Cytochrome P450 71B6 (CYP71B6) in Arabidopsis thaliana

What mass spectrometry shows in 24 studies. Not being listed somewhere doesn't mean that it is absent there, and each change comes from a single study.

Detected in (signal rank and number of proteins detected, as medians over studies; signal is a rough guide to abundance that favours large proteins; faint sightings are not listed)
• root: #1700 of 6600 (5 studies, 780 to 2500)
• leaf epidermis: #1500 of 3700 (1 study)
• seedling: #2000 of 4500 (8 studies, middle half 1900 to 2600)
• leaf epidermis (Arabidopsis thaliana with Fusarium graminearum): #2000 of 3600 (1 study)
• whole plant: #2500 of 5600 (4 studies, 1700 to 6300)
• shoot: #2600 of 6000 (3 studies, 1700 to 4100)
• seed: #3600 of 7800 (1 study)

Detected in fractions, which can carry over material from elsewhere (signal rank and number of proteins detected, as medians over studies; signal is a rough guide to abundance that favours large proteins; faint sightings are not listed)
• root, plasma membrane: #1100 of 4800 (1 study)

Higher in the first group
• pNHP1 line vs wild type — leaves of 28-day-old Arabidopsis thaliana plants — 1.6x (n=3)
• pNHP2 line vs wild type — leaves of 28-day-old Arabidopsis thaliana plants — 1.7x (n=3)
• imbibed (48 h) vs freshly harvested seeds, polysomal fraction — seeds of Arabidopsis thaliana accession Col-0 — 4.1x (n=3)
• 24 h white light vs 0 h (etiolated) — whole seedlings of Arabidopsis thaliana Col-0 grown 3 days in the dark — 6.8x (n=3)
• 48 h white light vs 0 h (etiolated) — whole seedlings of Arabidopsis thaliana Col-0 grown 3 days in the dark — 9.5x (n=3)
• 72 h white light vs 0 h (etiolated) — whole seedlings of Arabidopsis thaliana Col-0 grown 3 days in the dark — 18x (n=3)
• 96 h white light vs 0 h (etiolated) — whole seedlings of Arabidopsis thaliana Col-0 grown 3 days in the dark — 20x (n=3)
• 150 mM NaCl for 2 days vs untreated, in Col-0 — seedlings of Arabidopsis thaliana Col-0 — 1.6x (n=3)
• snap33-1 mutant vs wild type — 12-day-old Arabidopsis thaliana seedlings — 1.5x (n=3)
• var1-1 mutant vs wild type, under cold stress at 12 °C — whole Arabidopsis thaliana plants — 3.2x (n=3)
• light-grown vs dark-grown — Arabidopsis thaliana cell suspension cultures — quantified only in light (n=4)